**Proteins co-purifying with GFP-tagged eIF4AIII from Drosophila melanogaster ovaries**

eIF4AIII is a DEAD-box helicase at the core of the exon junction complex, which is deposited on mRNAs during splicing and helps localize oskar mRNA in the Drosophila oocyte. GFP-tagged eIF4AIII, expressed at near-physiological levels from a genomic fosmid, was pulled down with an anti-GFP nanobody from RNase-treated whole-ovary lysates. The comparison is against pull-downs from flies expressing GFP alone.

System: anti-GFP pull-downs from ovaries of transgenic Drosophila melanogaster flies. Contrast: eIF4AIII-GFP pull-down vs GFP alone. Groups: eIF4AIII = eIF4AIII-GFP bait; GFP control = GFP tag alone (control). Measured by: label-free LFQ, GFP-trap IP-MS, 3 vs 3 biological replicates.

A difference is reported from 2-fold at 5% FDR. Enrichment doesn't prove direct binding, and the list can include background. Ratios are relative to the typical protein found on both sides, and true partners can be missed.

Of 666 proteins compared, 9 were enriched.

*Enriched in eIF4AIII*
Eukaryotic initiation factor 4A-III (CG7483) [Q9VHS8]: 4400x, 3/3 agree, q=7e-05.

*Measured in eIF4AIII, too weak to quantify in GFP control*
Protein CASC3 (btz) [Q9VB04]: 3/3 replicates; Pre-mRNA-splicing factor CWC22 homolog (ncm) [Q9VJ87]: 3/3 replicates; Queuosine 5'-phosphate N-glycosylase/hydrolase (Dmel\CG9752) [Q9W2I2]: 3/3 replicates; BcDNA.GH11973 (rgn) [Q9Y102]: 3/3 replicates; CTP synthase (Ctps) [Q9VUL1]: 3/3 replicates; Peptidyl-prolyl cis-trans isomerase (Dmel\CG2852) [Q9W227]: 3/3 replicates; Large ribosomal subunit protein uL1m (mRpL1) [Q9VHT5]: 3/3 replicates; LD32469p (SC35) [Q9V3T8]: 3/3 replicates.

Besides the bait, the clearest co-purifying proteins are the exon junction complex component Barentsz (btz, the CASC3 homolog) and Nucampholin (ncm, the CWC22 homolog), a splicing factor known to bind eIF4AIII in other species. The splicing factor SC35 also appears only with the bait.